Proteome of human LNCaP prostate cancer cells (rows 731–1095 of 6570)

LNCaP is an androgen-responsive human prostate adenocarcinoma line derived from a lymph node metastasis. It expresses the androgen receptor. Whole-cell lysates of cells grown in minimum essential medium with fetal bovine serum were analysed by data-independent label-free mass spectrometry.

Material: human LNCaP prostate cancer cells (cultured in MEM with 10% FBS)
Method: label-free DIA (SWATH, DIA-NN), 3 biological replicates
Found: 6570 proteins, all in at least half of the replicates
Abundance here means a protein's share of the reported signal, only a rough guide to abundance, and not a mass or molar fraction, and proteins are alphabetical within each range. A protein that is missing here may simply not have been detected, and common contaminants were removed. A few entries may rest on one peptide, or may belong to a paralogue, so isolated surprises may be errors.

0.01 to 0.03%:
ATP-binding cassette sub-family E member 1 (ABCE1)
Palmitoyl-protein thioesterase ABHD10, mitochondrial (ABHD10)
Putative protein-lysine deacylase ABHD14B (ABHD14B)
3-ketoacyl-CoA thiolase, peroxisomal (ACAA1)
Complex I assembly factor ACAD9, mitochondrial (ACAD9)
Acyl-coenzyme A thioesterase 1 (ACOT1)
Acyl-coenzyme A thioesterase 13 (ACOT13)
Peroxisomal acyl-coenzyme A oxidase 1 (ACOX1)
Low molecular weight phosphotyrosine protein phosphatase (ACP1)
Beta-actin-like protein 2 (ACTBL2)
Adenylosuccinate lyase (ADSL)
Acylglycerol kinase, mitochondrial (AGK)
Aflatoxin B1 aldehyde reductase member 2 (AKR7A2)
Aldehyde dehydrogenase X, mitochondrial (ALDH1B1)
Aldehyde dehydrogenase, mitochondrial (ALDH2)
AP-1 complex subunit beta-1 (AP1B1)
AP-2 complex subunit beta (AP2B1)
AP-2 complex subunit mu (AP2M1)
Coatomer subunit delta (ARCN1)
ADP-ribosylation factor 6 (ARF6)
ADP-ribosylation factor-like protein 1 (ARL1)
ADP-ribosylation factor-like protein 2 (ARL2)
ADP-ribosylation factor-like protein 3 (ARL3)
ADP-ribosylation factor-like protein 8B (ARL8B)
Actin-related protein 2/3 complex subunit 2 (ARPC2)
Actin-related protein 2/3 complex subunit 3 (ARPC3)
Atlastin-3 (ATL3)
Copper transport protein ATOX1 (ATOX1)
Sarcoplasmic/endoplasmic reticulum calcium ATPase 2 (ATP2A2)
ATP synthase F(1) complex subunit epsilon, mitochondrial (ATP5F1E/ATP5F1EP2)
ATP synthase F(0) complex subunit k, mitochondrial (ATP5MK)
V-type proton ATPase 16 kDa proteolipid subunit c (ATP6V0C)
V-type proton ATPase subunit d 1 (ATP6V0D1)
V-type proton ATPase subunit B, brain isoform (ATP6V1B2)
Ataxin-10 (ATXN10)
Branched-chain-amino-acid aminotransferase, mitochondrial (BCAT2)
Bcl-2-associated transcription factor 1 (BCLAF1)
Bleomycin hydrolase (BLMH)
BolA-like protein 2 (BOLA2)
eIF5-mimic protein 2 (BZW1)
eIF5-mimic protein 1 (BZW2)
UPF0598 protein C8orf82 (C8orf82)
Calcium-binding protein 7 (CABP7)
F-actin-capping protein subunit beta (CAPZB)
Probable cysteine--tRNA ligase, mitochondrial (CARS2)
3-oxoacyl-[acyl-carrier-protein] reductase (CBR4)
Cystathionine beta-synthase (CBS)
Cell cycle and apoptosis regulator protein 2 (CCAR2)
Mitochondrial potassium channel (CCDC51)
CUGBP Elav-like family member 1 (CELF1)
Charged multivesicular body protein 2a (CHMP2A)
Charged multivesicular body protein 5 (CHMP5)
Cytoskeleton-associated protein 5 (CKAP5)
ATP-dependent Clp protease proteolytic subunit, mitochondrial (CLPP)
Coatomer subunit gamma-1 (COPG1)
COP9 signalosome complex subunit 5 (COPS5)
COP9 signalosome complex subunit 6 (COPS6)
Coatomer subunit zeta-1 (COPZ1)
Atypical kinase COQ8A, mitochondrial (COQ8A)
Carnitine O-palmitoyltransferase 2, mitochondrial (CPT2)
Crk-like protein (CRKL)
Casein kinase II subunit alpha (CSNK2A1)
C-terminal-binding protein 2 (CTBP2)
Catenin delta-1 (CTNND1)
Src substrate cortactin (CTTN)
Cytochrome b5 type B (CYB5B)
NADH-cytochrome b5 reductase 1 (CYB5R1)
NADH-cytochrome b5 reductase 3 (CYB5R3)
Aspartate--tRNA ligase, mitochondrial (DARS2)
Acyl-CoA-binding protein (DBI)
Lipoamide acyltransferase component of branched-chain alpha-keto acid dehydrogenase complex, mitochondrial (DBT)
m7GpppX diphosphatase (DCPS)
Dynactin subunit 2 (DCTN2)
N(G),N(G)-dimethylarginine dimethylaminohydrolase 1 (DDAH1)
DNA damage-binding protein 1 (DDB1)
Nucleolar RNA helicase 2 (DDX21)
Probable ATP-dependent RNA helicase DDX6 (DDX6)
Delta(24)-sterol reductase (DHCR24)
Dihydrofolate reductase (DHFR)
Dehydrogenase/reductase SDR family member 4 (DHRS4)
H/ACA ribonucleoprotein complex subunit DKC1 (DKC1)
DnaJ homolog subfamily B member 1 (DNAJB1)
Mitochondrial import inner membrane translocase subunit TIM14 (DNAJC19)
DnaJ homolog subfamily C member 8 (DNAJC8)
Dynamin-1-like protein (DNM1L)
5-hydroxymethyl-dUMP N-hydrolase (DNPH1)
Dolichol-phosphate mannosyltransferase subunit 1 (DPM1)
Dipeptidyl peptidase 3 (DPP3)
Dihydropyrimidine dehydrogenase [NADP(+)] (DPYD)
Thymidylate kinase (DTYMK)
Cytoplasmic dynein 1 heavy chain 1 (DYNC1H1)
Translation initiation factor eIF2B subunit beta (EIF2B2)
Eukaryotic translation initiation factor 2 subunit 2 (EIF2S2)
Eukaryotic translation initiation factor 3 subunit C (EIF3C)
Eukaryotic translation initiation factor 3 subunit D (EIF3D)
Eukaryotic translation initiation factor 3 subunit H (EIF3H)
Eukaryotic translation initiation factor 3 subunit I (EIF3I)
Eukaryotic translation initiation factor 3 subunit J (EIF3J)
Eukaryotic translation initiation factor 3 subunit K (EIF3K)
Eukaryotic translation initiation factor 5 (EIF5)
ELAV-like protein 1 (ELAVL1)
Elongin-C (ELOC)
Protein FAM98B (FAM98B)
F-box only protein 22 (FBXO22)
Farnesyl pyrophosphate synthase (FDPS)
FLYWCH family member 2 (FLYWCH2)
Protein FMC1 homolog (FMC1)
RNA-binding protein FXR1 (FXR1)
Glucose-6-phosphate 1-dehydrogenase (G6PD)
Lysosomal acid glucosylceramidase (GBA1)
Glutaryl-CoA dehydrogenase, mitochondrial (GCDH)
Stalled ribosome sensor GCN1 (GCN1)
Rab GDP dissociation inhibitor alpha (GDI1)
Glutamine--fructose-6-phosphate aminotransferase [isomerizing] 1 (GFPT1)
Beta-galactosidase (GLB1)
Glutaredoxin-3 (GLRX3)
Ganglioside GM2 activator (GM2A)
Mannose-1-phosphate guanylyltransferase catalytic subunit beta (GMPPB)
Guanine nucleotide-binding protein subunit beta-4 (GNB4)
Maleylacetoacetate isomerase (GSTZ1)
General transcription factor 3C polypeptide 5 (GTF3C5)
Beta-glucuronidase (GUSB)
Histone H1.0 (H1-0)
Histone H1.10 (H1-10)
Hydroxyacylglutathione hydrolase, mitochondrial (HAGH)
Haloacid dehalogenase-like hydrolase domain-containing 5 (HDHD5)
Beta-hexosaminidase subunit alpha (HEXA)
3-hydroxyisobutyrate dehydrogenase, mitochondrial (HIBADH)
Porphobilinogen deaminase (HMBS)
High mobility group protein B3 (HMGB3)
Heterogeneous nuclear ribonucleoprotein A3 (HNRNPA3)
Heterogeneous nuclear ribonucleoprotein D-like (HNRNPDL)
Heterogeneous nuclear ribonucleoprotein H (HNRNPH1)
Heterogeneous nuclear ribonucleoprotein R (HNRNPR)
(3R)-3-hydroxyacyl-CoA dehydrogenase (HSD17B8)
Isoleucine--tRNA ligase, mitochondrial (IARS2)
Isocitrate dehydrogenase [NAD] subunit beta, mitochondrial (IDH3B)
Isocitrate dehydrogenase [NAD] subunit gamma, mitochondrial (IDH3G)
Inositol monophosphatase 1 (IMPA1)
Importin-7 (IPO7)
Ras GTPase-activating-like protein IQGAP2 (IQGAP2)
Ubiquitin-like protein ISG15 (ISG15)
KH domain-containing, RNA-binding, signal transduction-associated protein 1 (KHDRBS1)
Leucine--tRNA ligase, cytoplasmic (LARS1)
Plastin-2 (LCP1)
Prelamin-A/C (LMNA)
Leucine-rich repeat-containing protein 47 (LRRC47)
U6 snRNA-associated Sm-like protein LSm2 (LSM2)
U6 snRNA-associated Sm-like protein LSm3 (LSM3)
U6 snRNA-associated Sm-like protein LSm6 (LSM6)
U6 snRNA-associated Sm-like protein LSm7 (LSM7)
U6 snRNA-associated Sm-like protein LSm8 (LSM8)
Lysophospholipase-like protein 1 (LYPLAL1)
Dual specificity mitogen-activated protein kinase kinase 1 (MAP2K1)
Dual specificity mitogen-activated protein kinase kinase 2 (MAP2K2)
Mitogen-activated protein kinase 1 (MAPK1)
Myristoylated alanine-rich C-kinase substrate (MARCKS)
Methionine adenosyltransferase 2 subunit beta (MAT2B)
Acyl-coenzyme A thioesterase MBLAC2 (MBLAC2)
DNA replication licensing factor MCM2 (MCM2)
DNA replication licensing factor MCM4 (MCM4)
DNA replication licensing factor MCM5 (MCM5)
DNA replication licensing factor MCM6 (MCM6)
Malignant T-cell-amplified sequence 1 (MCTS1)
NAD-dependent malic enzyme, mitochondrial (ME2)
Mannose-P-dolichol utilization defect 1 protein (MPDU1)
Large ribosomal subunit protein bL17m (MRPL17)
Large ribosomal subunit protein bL19m (MRPL19)
Large ribosomal subunit protein uL23m (MRPL23)
Large ribosomal subunit protein mL37 (MRPL37)
Large ribosomal subunit protein mL38 (MRPL38)
Large ribosomal subunit protein mL41 (MRPL41)
Large ribosomal subunit protein mL45 (MRPL45)
Large ribosomal subunit protein mL62 (MRPL58)
Small ribosomal subunit protein uS15m (MRPS15)
Small ribosomal subunit protein uS2m (MRPS2)
Small ribosomal subunit protein mS34 (MRPS34)
S-methyl-5'-thioadenosine phosphorylase (MTAP)
Mitochondrial amidoxime-reducing component 1 (MTARC1)
Bifunctional methylenetetrahydrofolate dehydrogenase/cyclohydrolase, mitochondrial (MTHFD2)
Myb-binding protein 1A (MYBBP1A)
Nucleosome assembly protein 1-like 1 (NAP1L1)
Nucleosome assembly protein 1-like 4 (NAP1L4)
BOS complex subunit NCLN (NCLN)
Nicastrin (NCSTN)
NADH dehydrogenase [ubiquinone] 1 alpha subcomplex subunit 13 (NDUFA13)
Cytochrome c oxidase subunit NDUFA4 (NDUFA4)
NADH dehydrogenase [ubiquinone] 1 alpha subcomplex subunit 6 (NDUFA6)
NADH dehydrogenase [ubiquinone] 1 alpha subcomplex subunit 8 (NDUFA8)
NADH dehydrogenase [ubiquinone] 1 beta subcomplex subunit 10 (NDUFB10)
NADH dehydrogenase [ubiquinone] 1 beta subcomplex subunit 4 (NDUFB4)
NADH-ubiquinone oxidoreductase 75 kDa subunit, mitochondrial (NDUFS1)
NADH dehydrogenase [ubiquinone] iron-sulfur protein 2, mitochondrial (NDUFS2)
Ubiquitin-like protein NEDD8 (NEDD8)
Protein NipSnap homolog 3A (NIPSNAP3A)
Nucleolar protein 58 (NOP58)
NSFL1 cofactor p47 (NSFL1C)
RNA cytosine C(5)-methyltransferase NSUN2 (NSUN2)
N-terminal Xaa-Pro-Lys N-methyltransferase 1 (NTMT1)
Cancer-related nucleoside-triphosphatase (NTPCR)
Nuclear migration protein nudC (NUDC)
ADP-sugar pyrophosphatase (NUDT5)
Nuclear pore complex protein Nup107 (NUP107)
Nuclear pore complex protein Nup93 (NUP93)
Dynamin-like GTPase OPA1, mitochondrial (OPA1)
Serine/threonine-protein kinase OSR1 (OXSR1)
Prolyl 4-hydroxylase subunit alpha-1 (P4HA1)
Polyadenylate-binding protein 4 (PABPC4)
Platelet-activating factor acetylhydrolase IB subunit beta (PAFAH1B1)
Pyruvate carboxylase, mitochondrial (PC)
Protein-L-isoaspartate(D-aspartate) O-methyltransferase (PCMT1)
Choline-phosphate cytidylyltransferase A (PCYT1A)
Protein RRP5 homolog (PDCD11)
Programmed cell death protein 4 (PDCD4)
Programmed cell death protein 6 (PDCD6)
Pyruvate dehydrogenase protein X component, mitochondrial (PDHX)
[Pyruvate dehydrogenase (acetyl-transferring)] kinase isozyme 3, mitochondrial (PDK3)
Proline-, glutamic acid- and leucine-rich protein 1 (PELP1)
Profilin-2 (PFN2)
Serine/threonine-protein phosphatase PGAM5, mitochondrial (PGAM5)
Phosphoglucomutase-1 (PGM1)
Glycerol-3-phosphate phosphatase (PGP)
Membrane-associated progesterone receptor component 2 (PGRMC2)
PHD finger-like domain-containing protein 5A (PHF5A)
Phosphatidylinositol-binding clathrin assembly protein (PICALM)
Peptidyl-prolyl cis-trans isomerase NIMA-interacting 1 (PIN1)
Phosphatidylinositol transfer protein alpha isoform (PITPNA)
Plasminogen receptor (KT) (PLGRKT)
Plastin-3 (PLS3)
Mitochondrial-processing peptidase subunit beta (PMPCB)
Phosphomevalonate kinase (PMVK)
Polyribonucleotide nucleotidyltransferase 1, mitochondrial (PNPT1)
Amidophosphoribosyltransferase (PPAT)
Peptidyl-prolyl cis-trans isomerase F, mitochondrial (PPIF)
Protein phosphatase 1G (PPM1G)
Protein phosphatase methylesterase 1 (PPME1)
Serine/threonine-protein phosphatase PP1-beta catalytic subunit (PPP1CB)
Serine/threonine-protein phosphatase 2A 55 kDa regulatory subunit B alpha isoform (PPP2R2A)
Pre-mRNA-processing factor 19 (PRPF19)
Pre-mRNA-processing factor 40 homolog A (PRPF40A)
Pre-mRNA-processing-splicing factor 8 (PRPF8)
Prosaposin (PSAP)
26S proteasome regulatory subunit 6A (PSMC3)
26S proteasome non-ATPase regulatory subunit 1 (PSMD1)
26S proteasome non-ATPase regulatory subunit 10 (PSMD10)
26S proteasome non-ATPase regulatory subunit 11 (PSMD11)
26S proteasome non-ATPase regulatory subunit 12 (PSMD12)
26S proteasome non-ATPase regulatory subunit 2 (PSMD2)
26S proteasome non-ATPase regulatory subunit 7 (PSMD7)
Paraspeckle component 1 (PSPC1)
Prostaglandin E synthase 3 (PTGES3)
Prostaglandin reductase 2 (PTGR2)
Poly(U)-binding-splicing factor PUF60 (PUF60)
Transcriptional activator protein Pur-alpha (PURA)
Pyrroline-5-carboxylate reductase 2 (PYCR2)
Pyrroline-5-carboxylate reductase 3 (PYCR3)
Glutamine--tRNA ligase (QARS1)
Ras-related protein Rab-10 (RAB10)
Ras-related protein Rab-18 (RAB18)
Ras-related protein Rab-21 (RAB21)
Ras-related protein Rab-3D (RAB3D)
Ras-related protein Rab-8A (RAB8A)
UV excision repair protein RAD23 homolog A (RAD23A)
Ras-related protein Ral-A (RALA)
Ran GTPase-activating protein 1 (RANGAP1)
RNA-binding protein 39 (RBM39)
RNA-binding protein 4 (RBM4)
RNA-binding protein 8A (RBM8A)
RNA-binding motif protein, X chromosome (RBMX)
Protein RCC2 (RCC2)
Protein RER1 (RER1)
Oligoribonuclease, mitochondrial (REXO2)
Regulator of microtubule dynamics protein 1 (RMDN1)
Aminopeptidase B (RNPEP)
RNA-binding protein RO60 (RO60)
Reactive oxygen species modulator 1 (ROMO1)
Replication protein A 70 kDa DNA-binding subunit (RPA1)
Replication protein A 14 kDa subunit (RPA3)
RNA polymerase II-associated protein 3 (RPAP3)
Dolichyl-diphosphooligosaccharide--protein glycosyltransferase subunit 2 (RPN2)
Small ribosomal subunit protein uS14 (RPS29)
Ribosomal L1 domain-containing protein 1 (RSL1D1)
Reticulon-3 (RTN3)
RNA transcription, translation and transport factor protein (RTRAF)
SAP domain-containing ribonucleoprotein (SARNP)
Lysosome membrane protein 2 (SCARB2)
Saccharopine dehydrogenase-like oxidoreductase (SCCPDH)
Protein SCO1 homolog, mitochondrial (SCO1)
Protein SEC13 homolog (SEC13)
Protein transport protein Sec23B (SEC23B)
Protein transport protein Sec24C (SEC24C)
Protein transport protein Sec61 subunit alpha isoform 1 (SEC61A1)
Protein transport protein Sec61 subunit beta (SEC61B)
Septin-7 (SEPTIN7)
Septin-9 (SEPTIN9)
Splicing factor 1 (SF1)
Splicing factor 3A subunit 1 (SF3A1)
Splicing factor 3A subunit 3 (SF3A3)
Splicing factor 3B subunit 1 (SF3B1)
S-phase kinase-associated protein 1 (SKP1)
Electrogenic aspartate/glutamate antiporter SLC25A12, mitochondrial (SLC25A12)
High affinity cationic amino acid transporter 1 (SLC7A1)
U1 small nuclear ribonucleoprotein 70 kDa (SNRNP70)
U2 small nuclear ribonucleoprotein A' (SNRPA1)
Putative small nuclear ribonucleoprotein G-like protein 15 (SNRPGP15/SNRPG)
Sorting nexin-12 (SNX12)
Sorting nexin-3 (SNX3)
Signal peptidase complex subunit 2 (SPCS2)
Serine/arginine-rich splicing factor 5 (SRSF5)
Metalloreductase STEAP2 (STEAP2)
Stathmin (STMN1)
Stomatin-like protein 2, mitochondrial (STOML2)
Serine-threonine kinase receptor-associated protein (STRAP)
Succinate--CoA ligase [ADP-forming] subunit beta, mitochondrial (SUCLA2)
Nesprin-1 (SYNE1)
Tubulin-folding cofactor B (TBCB)
Transcription elongation factor A protein 1 (TCEA1)
Protein TFG (TFG)
Transferrin receptor protein 1 (TFRC)
Protein THEM6 (THEM6)
Thimet oligopeptidase (THOP1)
Thyroid hormone receptor-associated protein 3 (THRAP3)
THUMP domain-containing protein 1 (THUMPD1)
Nucleolysin TIAR (TIAL1)
Transmembrane 9 superfamily member 3 (TM9SF3)
Transmembrane 9 superfamily member 4 (TM9SF4)
Calcium load-activated calcium channel (TMCO1)
Transmembrane emp24 domain-containing protein 2 (TMED2)
Transmembrane emp24 domain-containing protein 5 (TMED5)
Transmembrane protein 14C (TMEM14C)
Transmembrane protein 70, mitochondrial (TMEM70)
Transportin-2 (TNPO2)
Mitochondrial import receptor subunit TOM20 homolog (TOMM20)
Mitochondrial import receptor subunit TOM40 homolog (TOMM40)
DNA topoisomerase 1 (TOP1)
Tumor protein D54 (TPD52L2)
Tropomyosin alpha-3 chain (TPM3)
Nucleoprotein TPR (TPR)
CCA tRNA nucleotidyltransferase 1, mitochondrial (TRNT1)
Elongation factor Ts, mitochondrial (TSFM)
Translocator protein (TSPO)
Thiosulfate sulfurtransferase (TST)
Twinfilin-1 (TWF1)
Thioredoxin domain-containing protein 12 (TXNDC12)
Thioredoxin domain-containing protein 5 (TXNDC5)
Splicing factor U2AF 35 kDa subunit (U2AF1)
NEDD8-activating enzyme E1 catalytic subunit (UBA3)
Ubiquitin carboxyl-terminal hydrolase isozyme L3 (UCHL3)
UDP-glucose 6-dehydrogenase (UGDH)
Regulator of nonsense transcripts 1 (UPF1)
Cytochrome b-c1 complex subunit 2, mitochondrial (UQCRC2)
Cytochrome b-c1 complex subunit Rieske, mitochondrial (UQCRFS1)
General vesicular transport factor p115 (USO1)
Ubiquitin carboxyl-terminal hydrolase 5 (USP5)
Utrophin (UTRN)
Valine--tRNA ligase, mitochondrial (VARS2)
Synaptic vesicle membrane protein VAT-1 homolog (VAT1)
Vacuolar protein sorting-associated protein VTA1 homolog (VTA1)
Tryptophan--tRNA ligase, cytoplasmic (WARS1)
Methylosome protein WDR77 (WDR77)
Pre-mRNA-splicing factor SYF1 (XAB2)
Exportin-T (XPOT)
Threonylcarbamoyl-AMP synthase (YRDC)
14-3-3 protein theta (YWHAQ)
CAAX prenyl protease 1 homolog (ZMPSTE24)